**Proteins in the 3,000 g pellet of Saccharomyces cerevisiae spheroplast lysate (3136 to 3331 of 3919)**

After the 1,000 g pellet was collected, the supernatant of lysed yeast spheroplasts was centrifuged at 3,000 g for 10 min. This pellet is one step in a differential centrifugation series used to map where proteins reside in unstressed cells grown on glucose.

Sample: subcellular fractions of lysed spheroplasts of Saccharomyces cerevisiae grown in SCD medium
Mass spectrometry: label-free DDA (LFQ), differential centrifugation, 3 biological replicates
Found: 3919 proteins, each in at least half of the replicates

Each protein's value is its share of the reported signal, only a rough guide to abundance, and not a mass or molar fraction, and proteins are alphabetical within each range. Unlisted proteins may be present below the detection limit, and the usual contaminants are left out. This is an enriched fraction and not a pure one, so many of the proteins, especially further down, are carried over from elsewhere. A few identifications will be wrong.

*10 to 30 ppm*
symbol	accession	description	usual_location
ADD66	P36040	Proteasome assembly chaperone 2	cytoplasm
AI4	P03878	Intron-encoded DNA endonuclease aI4	mitochondrion
APJ1	P53940	J domain-containing protein APJ1	cytoplasm and nucleus
APL6	P46682	AP-3 complex subunit beta	Golgi and cytoplasmic vesicle
APM4	Q99186	AP-2 complex subunit mu	membrane and clathrin-coated pit
ARF2	P19146	ADP-ribosylation factor 2	Golgi
ATG11	Q12527	Autophagy-related protein 11	preautophagosomal structure membrane and vacuole
ATG19	P35193	Autophagy-related protein 19	preautophagosomal structure membrane
ATP22	P50273	Mitochondrial translation factor ATP22	mitochondrion
BAR1	P12630	Barrierpepsin	secreted
BBP1	Q12365	Spindle pole component BBP1	cytoplasm and cytoskeleton
BDF2	Q07442	Bromodomain-containing factor 2	cytoplasm and nucleus
BET2	P20133	Geranylgeranyl transferase type-2 subunit beta	
BNI4	P53858	Protein BNI4	
BUD14	P27637	Bud site selection protein 14	
BUD6	P41697	Bud site selection protein 6	
BUR6	P40096	Negative cofactor 2 complex subunit alpha	nucleus
CAB4	P53332	Phosphopantetheine adenylyltransferase	cytoplasm and nucleus
CAC2	Q04199	Chromatin assembly factor 1 subunit B	nucleus
CBF2	P32504	Centromere DNA-binding protein complex CBF3 subunit A	nucleus and chromosome
CBS1	P14066	Cytochrome b translational activator protein CBS1, mitochondrial	mitochondrion
CBT1	P36038	Cytochrome b termination protein 1	mitochondrion
CEP3	P40969	Centromere DNA-binding protein complex CBF3 subunit B	nucleus and chromosome
CMP2	P14747	Serine/threonine-protein phosphatase 2B catalytic subunit A2	
CMR1	Q12510	DNA damage-binding protein CMR1	cytoplasm and nucleus
COG7	P53195	Conserved oligomeric Golgi complex subunit 7	Golgi
COS8	P38723	Protein COS8	membrane
CSI2	Q08054	Chitin synthase 3 complex protein CSI2	
CSN12	P47130	Cop9 signalosome complex subunit 12	cytoplasm and nucleus
CUE2	P36075	Endonuclease CUE2	
CWC2	Q12046	Pre-mRNA-splicing factor CWC2	nucleus
DCK1	Q06409	DOCK-like protein 1	cytoplasm and mitochondrion
DEP1	P31385	Transcriptional regulatory protein DEP1	cytoplasm and nucleus
DGA1	Q08650	Diacylglycerol O-acyltransferase 1	lipid droplet and endoplasmic reticulum
DLS1	P40366	Protein DLS1	nucleus
DSF2	P38213	Protein DSF2	
DSS4	P32601	Protein DSS4	
DUS4	Q06063	tRNA-dihydrouridine(20a/20b) synthase [NAD(P)+]	
ECM3	Q99252	Protein ECM3	endoplasmic reticulum
EGH1	P40566	Ergosteryl-beta-glucosidase	cytoplasm and cytosol
FAF1	P40546	Protein FAF1	nucleus and nucleolus
FCY21	P40039	Purine-cytosine permease FCY21	membrane
FLX1	P40464	Mitochondrial FAD carrier protein FLX1	mitochondrion
FOX2	Q02207	Peroxisomal hydratase-dehydrogenase-epimerase	peroxisome
FSH2	Q05015	Family of serine hydrolases 2	cytoplasm
GAL83	Q04739	SNF1 protein kinase subunit beta-3	cytoplasm and nucleus
GCN5	Q03330	Histone acetyltransferase GCN5	nucleus and cytoplasm
GCR2	Q01722	Glycolytic genes transcriptional activator GCR2	nucleus
GEA2	P39993	ARF guanine-nucleotide exchange factor 2	cytoplasm and cytosol
GFD2	P25370	Good for full DBP5 activity protein 2	
GIS1	Q03833	Transcriptional activator/repressor GIS1	nucleus
GLN3	P18494	Nitrogen regulatory protein GLN3	nucleus
GNA1	P43577	Glucosamine 6-phosphate N-acetyltransferase	
GPI1	P53306	Phosphatidylinositol N-acetylglucosaminyltransferase subunit GPI1	membrane
GPN3	Q06543	GPN-loop GTPase 3	
GPR1	Q12361	G protein-coupled receptor GPR1	cell membrane
GSC2	P40989	1,3-beta-glucan synthase component GSC2	membrane
HAA1	Q12753	Transcriptional activator HAA1	nucleus
HAT2	P39984	Histone acetyltransferase type B subunit 2	cytoplasm and nucleus
HBN1	Q96VH4	Putative nitroreductase HBN1	cytoplasm and nucleus
HEM12	P32347	Uroporphyrinogen decarboxylase	nucleus and cytoplasm
HIR1	P32479	Protein HIR1	nucleus and chromosome
HIR2	P32480	Protein HIR2	nucleus and chromosome
HMS2	P47175	Probable transcription factor HMS2	cytoplasm and nucleus
HOS2	P53096	Probable histone deacetylase HOS2	nucleus
HUT1	Q12520	UDP-galactose transporter homolog 1	endoplasmic reticulum
IAH1	P41734	Isoamyl acetate-hydrolyzing esterase	
IGO1	P53897	mRNA stability protein IGO1	
IKS1	P47042	Probable serine/threonine-protein kinase IKS1	
IPT1	P38954	Inositolphosphotransferase 1	Golgi
IRC21	Q04772	Increased recombination centers protein 21	
KAP122	P32767	Importin beta-like protein KAP122	nucleus
KCC4	P25389	Probable serine/threonine-protein kinase KCC4	bud neck
KEL2	P50090	Kelch repeat-containing protein 2	
KIC1	P38692	Serine/threonine-protein kinase KIC1	
KSP1	P38691	Serine/threonine-protein kinase KSP1	nucleus
KTR5	P53966	Probable mannosyltransferase KTR5	membrane
LEC1	Q06839	PX domain-containing protein LEC1	endoplasmic reticulum and lipid droplet
MAK3	Q03503	N-alpha-acetyltransferase 30	cytoplasm and nucleus
MCH4	Q08268	Probable transporter MCH4	membrane
MED11	Q99278	Mediator of RNA polymerase II transcription subunit 11	nucleus
MED2	Q12124	Mediator of RNA polymerase II transcription subunit 2	nucleus
MED7	Q08278	Mediator of RNA polymerase II transcription subunit 7	nucleus
MET31	Q03081	Transcriptional regulator MET31	cytoplasm and nucleus
MIM2	Q3E798	Mitochondrial import protein 2	mitochondrion
MKK2	P32491	MAP kinase kinase MKK2/SSP33	
MOG1	P47123	Nuclear import protein MOG1	nucleus
MSS1	P32559	tRNA modification GTPase MSS1, mitochondrial	mitochondrion
MTW1	P39731	Kinetochore-associated protein MTW1	chromosome and centromere
MUM2	P38236	Protein MUM2	cytoplasm and nucleus
NRT1	Q08485	Nicotinamide riboside transporter 1	cell membrane
NSL1	Q12143	Kinetochore-associated protein NSL1	nucleus and chromosome
NUF2	P33895	Kinetochore protein NUF2	nucleus and chromosome
OGG1	P53397	N-glycosylase/DNA lyase	nucleus
OXP1	P28273	5-oxoprolinase	cytoplasm
PAP2	P53632	Poly(A) RNA polymerase protein 2	nucleus
PEX12	Q04370	Peroxisome assembly protein 12	peroxisome
PEX4	P29340	Ubiquitin-conjugating enzyme E2-21 kDa	peroxisome
PEX8	P53248	Peroxisomal biogenesis factor 8	peroxisome
PGS1	P25578	CDP-diacylglycerol--glycerol-3-phosphate 3-phosphatidyltransferase	mitochondrion
PHO4	P07270	Phosphate system positive regulatory protein PHO4	cytoplasm and nucleus
POL3	P15436	DNA polymerase delta catalytic subunit	nucleus
PPG1	P32838	Serine/threonine-protein phosphatase PP2A-like PPG1	
PPZ2	P33329	Serine/threonine-protein phosphatase PP-Z2	
PRM5	P40476	Pheromone-regulated membrane protein 5	membrane
PRM8/PRM9	P53174	Pheromone-regulated membrane protein 8	membrane and endoplasmic reticulum
PRP11	Q07350	Pre-mRNA-splicing factor PRP11	nucleus
PRP3	Q03338	U4/U6 small nuclear ribonucleoprotein PRP3	nucleus
PTP1	P25044	Tyrosine-protein phosphatase 1	cytoplasm
PUS6	P53294	tRNA pseudouridine(31) synthase	cytoplasm and mitochondrion
RAD7	P06779	DNA repair protein RAD7	
RBA50	Q04418	RNA polymerase II-associated protein RBA50	cytoplasm
RCK2	P38623	Serine/threonine-protein kinase RCK2	cytoplasm
RDS3	Q06835	Pre-mRNA-splicing factor RDS3	nucleus
RIA1	P53893	Ribosome assembly protein 1	cytoplasm
RIB1	P38066	GTP cyclohydrolase-2	
RKM2	Q03942	Ribosomal lysine N-methyltransferase 2	
RKM4	Q12504	Ribosomal lysine N-methyltransferase 4	nucleus
RNH1	Q04740	Ribonuclease H	
ROY1	Q04847	Non-SCF-type F-box protein ROY1	cytoplasm and nucleus
RPC25	P35718	DNA-directed RNA polymerase III subunit RPC8	nucleus
RRN5	Q02983	RNA polymerase I-specific transcription initiation factor RRN5	nucleus and nucleolus
RRP36	Q12481	rRNA biogenesis protein RRP36	nucleus and nucleolus
RTG3	P38165	Retrograde regulation protein 3	nucleus
RTP1	Q12751	RNA polymerase II assembly factor RTP1	cytoplasm
RTT107	P38850	Regulator of Ty1 transposition protein 107	nucleus
SAS5	Q99314	Something about silencing protein 5	nucleus
SAW1	P39735	Single-strand annealing weakened protein 1	nucleus
SCD5	P34758	Protein SCD5	membrane
SCH9	P11792	Serine/threonine-protein kinase SCH9	
SGT1	Q08446	Protein SGT1	
SIR4	P11978	Regulatory protein SIR4	nucleus
SKY1	Q03656	Serine/threonine-protein kinase SKY1	
SLM2	P53955	Phosphatidylinositol 4,5-bisphosphate-binding protein SLM2	cell membrane
SMX2	P40204	Small nuclear ribonucleoprotein G	nucleus and cytoplasm
SPC97	P38863	Spindle pole body component SPC97	nucleus and cytoplasm
SPO7	P18410	Sporulation-specific protein SPO7	endoplasmic reticulum and nucleus
SPO73	P40031	Sporulation-specific protein 73	cytoplasm and prospore membrane
SPT8	P38915	SAGA complex subunit SPT8	nucleus
SSH4	P32343	Protein SSH4	vacuole and endosome membrane
SSN2	P38931	Mediator of RNA polymerase II transcription subunit 13	nucleus
SSU72	P53538	RNA polymerase II subunit A C-terminal domain phosphatase SSU72	nucleus
STB1	P42845	Protein STB1	cytoplasm and nucleus
STE11	P23561	Serine/threonine-protein kinase STE11	
STE50	P25344	Protein STE50	
SUN4	P53616	Probable secreted beta-glucosidase SUN4	secreted and cell wall
SWI1	P09547	SWI/SNF chromatin-remodeling complex subunit SWI1	nucleus
SWR1	Q05471	Helicase SWR1	nucleus
SYN8	P31377	Syntaxin-8	endosome membrane
TAF13	P11747	Transcription initiation factor TFIID subunit 13	nucleus
TAH18	Q12181	NADPH-dependent diflavin oxidoreductase 1	cytoplasm and mitochondrion
TAP42	Q04372	Type 2A phosphatase-associated protein 42	
TEX1	P53851	Protein TEX1	nucleus
TFB4	Q12004	General transcription and DNA repair factor IIH subunit TFB4	nucleus
TFC6	Q06339	Transcription factor tau 91 kDa subunit	nucleus
TFG2	P41896	Transcription initiation factor IIF subunit beta	nucleus
THI80	P35202	Thiamine pyrophosphokinase	
TRE1	Q08919	Uncharacterized protein TRE1	cell membrane
TSR3	Q12094	18S rRNA aminocarboxypropyltransferase	cytoplasm and nucleus
TUS1	Q06412	Rho1 guanine nucleotide exchange factor TUS1	
UBP14	P38237	Ubiquitin carboxyl-terminal hydrolase 14	cytoplasm and nucleus
UBP7	P40453	Ubiquitin carboxyl-terminal hydrolase 7	cytoplasm
UBP8	P50102	Ubiquitin carboxyl-terminal hydrolase 8	nucleus
UBX3	Q12229	UBX domain-containing protein 3	cytoplasm
UGA1	P17649	4-aminobutyrate aminotransferase	cytoplasm
UME6	P39001	Transcriptional regulatory protein UME6	nucleus
UPS1	Q05776	Protein UPS1, mitochondrial	mitochondrion
URH1	Q04179	Uridine nucleosidase	cytoplasm and nucleus
VPS75	P53853	Vacuolar protein sorting-associated protein 75	nucleus
YAP1801	P38856	Clathrin coat assembly protein AP180A	bud and bud neck
YBR197C	P38306	Uncharacterized protein YBR197C	
YBR220C	P38318	Uncharacterized membrane protein YBR220C	membrane
YBR230W-A	Q3E762	Uncharacterized protein YBR230W-A	
YBR238C	P38330	RNA-binding protein RMD9-like, mitochondrial	mitochondrion
YBR242W	P38331	5'-deoxynucleotidase YBR242W	
YCH1	P42937	CDC25-like phosphatase YCH1	cytoplasm and nucleus
YDR090C	Q03193	Uncharacterized membrane protein YDR090C	cell membrane
YDR415C	Q04033	Probable aminopeptidase YDR415C	
YER137C	P40083	Uncharacterized protein YEL137C	
YGL185C	P53100	Putative 2-hydroxyacid dehydrogenase YGL185C	
YGR117C	P53270	Uncharacterized protein YGR117C	
YHL008C	P38750	Uncharacterized transporter YHL008C	membrane
YHR078W	P38799	Uncharacterized protein YHR078W	membrane
YIR035C	P40579	Uncharacterized oxidoreductase YIR035C	
YJL049W	P47048	Uncharacterized protein YJL049W	
YKL018C-A	Q3E7A7	Uncharacterized protein YKL018C-A	cytoplasm
YML079W	Q03629	Uncharacterized protein YML079W	
YMR102C	Q03177	WD repeat-containing protein YMR102C	
YMR265C	Q03508	Uncharacterized protein YMR265C	
YNL165W	P53891	Uncharacterized protein YNL165W	
YOL107W	Q12239	Transmembrane protein 115 homolog	Golgi
YOR283W	Q12040	Broad-specificity phosphatase YOR283W	cytoplasm and nucleus
YPT11	P48559	GTP-binding protein YPT11	endoplasmic reticulum and bud tip
YPT35	P38815	Endosomal/vacuolar adapter protein YPT35	endosome membrane and vacuole
YRF1-8/YRF1-5/YRF1-1	P0CX22	Y' element ATP-dependent helicase protein 1 copy 8	
YUH1	P35127	Ubiquitin carboxyl-terminal hydrolase YUH1	